## Nup85 Nuclear pore complex protein Nup85 in Mus musculus (entries 1 to 153 of 307)

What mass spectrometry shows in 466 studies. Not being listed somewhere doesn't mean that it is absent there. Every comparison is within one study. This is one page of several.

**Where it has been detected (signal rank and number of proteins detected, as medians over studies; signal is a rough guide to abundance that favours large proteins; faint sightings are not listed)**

* tenocytes; no. 66 of 6200 (1 study)
* cardiac outflow tract; no. 120 of 6200 (1 study)
* Hoxb8 progenitor cells; no. 160 of 4800 (1 study)
* MEF cells; no. 160 of 5100 (1 study)
* femur; no. 190 of 6200 (1 study)
* circle of Willis; no. 170 of 4000 (1 study)
* saliva; no. 150 of 2700 (1 study)
* dorsal root ganglion; no. 260 of 7900 (3 studies, 250 to 3200)
* Hoxb8-derived neutrophils; no. 190 of 3900 (1 study)
* aorta; no. 200 of 4200 (2 studies, 190 to 210)
* forearm bone; no. 280 of 6400 (1 study)
* RAW264.7 cells (Mus musculus with Streptococcus suis); no. 190 of 2800 (1 study)
* Paneth cells; no. 250 of 4600 (1 study)
* intestinal epithelial cells; no. 340 of 7300 (1 study)
* Paneth cells (Mus musculus with Salmonella enterica); no. 270 of 4600 (1 study)
* muscle-tendon junction; no. 250 of 3400 (1 study)
* calvaria; no. 300 of 4600 (1 study)
* EpH4 cells; no. 190 of 1800 (1 study)
* pelvis; no. 350 of 6100 (1 study)
* forebrain excitatory neurons; no. 330 of 4700 (1 study)
* microglia; no. 400 of 6100 (8 studies, middle half 220 to 1600)
* gonadal white adipocytes; no. 460 of 7600 (1 study)
* epididymal white adipose tissue; no. 470 of 6700 (2 studies, 240 to 710)
* CLU177 cells; no. 370 of 4100 (1 study)
* NIH-3T3 cells; no. 500 of 5700 (5 studies, 210 to 1200)
* adipose tissue; no. 570 of 6500 (1 study)
* orthotopic ovarian tumor; no. 220 of 930 (1 study)
* cultured microglia; no. 600 of 7000 (1 study)
* N9 microglia; no. 590 of 6300 (1 study)
* 4-cell embryo; no. 470 of 3100 (2 studies, 440 to 510)
* NSC-34 cells; no. 710 of 6300 (1 study)
* naive CD8+ T cells; no. 640 of 4700 (2 studies, 240 to 1000)
* Pfa1 embryonic fibroblasts; no. 400 of 1900 (1 study)
* morula; no. 540 of 3300 (3 studies, 480 to 830)
* BMA3.1A7 cells; no. 710 of 5500 (1 study)
* neuroblastoma tumor; no. 870 of 8200 (2 studies, 290 to 1500)
* rectus femoris muscle; no. 520 of 2700 (1 study)
* CD8+ T cells; no. 810 of 6500 (14 studies, middle half 380 to 1400)
* blastocyst; no. 670 of 4400 (3 studies, 410 to 2100)
* spleen B cells; no. 820 of 5900 (2 studies, 640 to 1000)
* primary hepatocytes; no. 760 of 4900 (2 studies, 130 to 1400)
* dentate gyrus granule cell layer; no. 670 of 3700 (1 study)
* immortalized macrophages; no. 780 of 4900 (1 study)
* J774A.1 cells; no. 860 of 5900 (1 study)
* BV-2 cells; no. 770 of 4300 (4 studies, 200 to 2000)
* cytotoxic T cells; no. 950 of 6600 (5 studies, 390 to 2100)
* pancreatic epithelial cells; no. 880 of 5400 (1 study)
* embryo head; no. 1000 of 7400 (1 study)
* splenic red pulp macrophages; no. 970 of 6400 (1 study)
* neural progenitor cells; no. 830 of 4600 (2 studies, 66 to 1600)
* sciatic nerve; no. 1100 of 7000 (3 studies, 71 to 2400)
* C2C12 myotubes; no. 940 of 5400 (2 studies, 660 to 1200)
* LM3 cells; no. 990 of 5800 (1 study)
* hematopoietic progenitor cells; no. 1100 of 6600 (1 study)
* CGR8 cells; no. 1000 of 6000 (1 study)
* stomach; no. 1200 of 7700 (3 studies, 540 to 4000)
* tibialis anterior muscle; no. 600 of 2000 (1 study)
* lymph node T cells; no. 1100 of 7000 (1 study)
* somites; no. 1200 of 7500 (1 study)
* monocytic MDSCs; no. 590 of 1900 (1 study)
* hepatoma cells; no. 1300 of 8600 (1 study)
* cortical astrocytes; no. 1100 of 6500 (1 study)
* hippocampal CA pyramidal cell layer; no. 860 of 3800 (1 study)
* anterior presomitic mesoderm; no. 1200 of 7500 (1 study)
* embryonic stem cells; no. 1000 of 4900 (26 studies, middle half 560 to 1400)
* T cells; no. 1100 of 6100 (3 studies, 1100 to 1800)
* CD4+ T cells; no. 1200 of 6600 (8 studies, middle half 470 to 1700)
* fibroblasts; no. 1200 of 6400 (2 studies, 1000 to 1400)
* activated B cells; no. 1300 of 7800 (2 studies, 560 to 2100)
* activated CD4+ T cells; no. 1000 of 4600 (2 studies, 980 to 1100)
* posterior presomitic mesoderm; no. 1300 of 7400 (1 study)
* heart; no. 1100 of 5500 (9 studies, middle half 1000 to 1300)
* gastruloids; no. 1100 of 5000 (1 study)
* Th2 cells; no. 1300 of 7200 (2 studies, 640 to 2000)
* head; no. 1200 of 5800 (1 study)
* late 2-cell embryo; no. 1100 of 5200 (2 studies, 440 to 1800)
* neocortex; no. 1100 of 5100 (1 study)
* blood progenitor cells; no. 1500 of 8300 (1 study)
* late 1-cell embryo; no. 1200 of 5200 (2 studies, 480 to 2000)
* bone marrow monocytes; no. 1100 of 4100 (1 study)
* tendon; no. 1000 of 3600 (1 study)
* MH22a cells; no. 1400 of 6300 (1 study)
* neural stem cells; no. 1100 of 4000 (3 studies, 300 to 2200)
* reprogrammed hepatocytes; no. 1100 of 3800 (1 study)
* MII oocytes; no. 1300 of 5200 (2 studies, 430 to 2200)
* astrocytes; no. 1500 of 6800 (2 studies, 1000 to 2000)
* naive CD4+ T cells; no. 1200 of 3800 (3 studies, 830 to 1400)
* kidney medullary cells; no. 1200 of 4200 (1 study)
* preosteoclasts; no. 1400 of 5600 (1 study)
* lung; no. 1600 of 6600 (11 studies, middle half 1300 to 2600)
* spinal cord stem cell cultures; no. 1400 of 4900 (1 study)
* activated splenocytes; no. 1400 of 5000 (1 study)
* mast cells; no. 1600 of 6600 (1 study)
* brain endothelial cells; no. 1300 of 4300 (5 studies, 53 to 1900)
* B16-F10 cells; no. 1700 of 7400 (1 study)
* macrophages; no. 1500 of 5500 (2 studies, 640 to 2300)
* inhibitory forebrain neurons; no. 1200 of 3800 (1 study)
* embryonic cerebral cortex; no. 1600 of 6200 (2 studies, 200 to 3000)
* ML-1 cells; no. 1700 of 7000 (1 study)
* mIMCD-3 cells; no. 1500 of 5100 (2 studies, 1200 to 1700)
* cerebral cortex; no. 1700 of 6600 (9 studies, middle half 440 to 3600)
* spermatocytes; no. 1700 of 7000 (1 study)
* Neuro-2a cells; no. 1500 of 5200 (4 studies, 410 to 3300)
* spermatogonia; no. 1600 of 5900 (2 studies, 1000 to 2200)
* retinal progenitor cells; no. 1500 of 4700 (1 study)
* MIN6 cells; no. 1900 of 8300 (1 study)
* jejunum; no. 1900 of 7600 (2 studies, 410 to 3300)
* brain; no. 1700 of 5900 (22 studies, middle half 350 to 4000)
* ovary; no. 1800 of 6900 (2 studies, 1100 to 2500)
* small intestine epithelium; no. 1400 of 4200 (2 studies, 560 to 2300)
* liver; no. 1700 of 5800 (39 studies, middle half 360 to 3500)
* bone marrow neutrophils; no. 1400 of 3800 (2 studies, 960 to 1800)
* soleus muscle; no. 1600 of 4900 (4 studies, 270 to 3500)
* AML cells; no. 1700 of 5600 (1 study)
* muscle stem cells; no. 1700 of 5800 (2 studies, 140 to 3300)
* pluripotent stem cells; no. 1900 of 7000 (1 study)
* C2C12 cells; no. 1800 of 6100 (2 studies, 1500 to 2000)
* embryonic fibroblasts; no. 1600 of 5000 (23 studies, middle half 1100 to 2300)
* primary myoblasts; no. 1600 of 5000 (2 studies, 1400 to 1900)
* glomeruli; no. 2300 of 9700 (1 study)
* intestinal organoids; no. 1700 of 5300 (2 studies, 1500 to 1900)
* RAW264.7 cells; no. 1700 of 5100 (4 studies, 760 to 3400)
* Hepa 1-6 cells; no. 1800 of 6100 (2 studies, 820 to 2900)
* hippocampal neurons; no. 2000 of 7300 (2 studies, 1600 to 2500)
* RIL-175 cells; no. 1000 of 1900 (1 study)
* hepatocytes; no. 2000 of 7100 (2 studies, 960 to 3000)
* fetal liver HSPCs; no. 1500 of 3800 (1 study)
* E0771 cells; no. 1900 of 6000 (1 study)
* cortex; no. 1600 of 4200 (1 study)
* muscle satellite cells; no. 1300 of 2700 (1 study)
* MutuDC cells; no. 1900 of 6400 (1 study)
* paw skin; no. 2000 of 6900 (2 studies, 900 to 3200)
* spleen; no. 2200 of 7800 (8 studies, middle half 1400 to 2400)
* lung adenocarcinoma cells; no. 1800 of 5500 (1 study)
* peritoneal exudate cells; no. 1700 of 4700 (1 study)
* colon epithelium (Mus musculus with Citrobacter rodentium); no. 2000 of 6300 (1 study)
* small intestine; no. 2000 of 6000 (2 studies, 1100 to 2800)
* lung fibroblasts; no. 2200 of 7100 (1 study)
* bone marrow-derived macrophages; no. 2000 of 6200 (7 studies, 220 to 4000)
* lymph node fibroblastic reticular cells; no. 1400 of 2800 (1 study)
* colon; no. 2100 of 6100 (6 studies, 290 to 4200)
* triceps brachii muscle; no. 1200 of 2000 (1 study)
* LLC cells; no. 1900 of 5500 (1 study)
* spleen T cells; no. 1500 of 3300 (1 study)
* embryo; no. 2000 of 5400 (2 studies, 1200 to 2700)
* ileum; no. 2100 of 6100 (1 study)
* thymus; no. 2400 of 7800 (3 studies, 2200 to 2700)
* γδT17 cells; no. 2100 of 6100 (1 study)
* IMG microglial cells; no. 2400 of 7700 (2 studies, 2300 to 2500)
* intestinal crypts; no. 1700 of 3800 (2 studies, 1400 to 1900)
* Ba/F3 cells; no. 1900 of 4900 (3 studies, 780 to 2400)
* T-cell blasts; no. 1800 of 4100 (1 study)
* glomerular endothelial cells; no. 1700 of 4000 (1 study)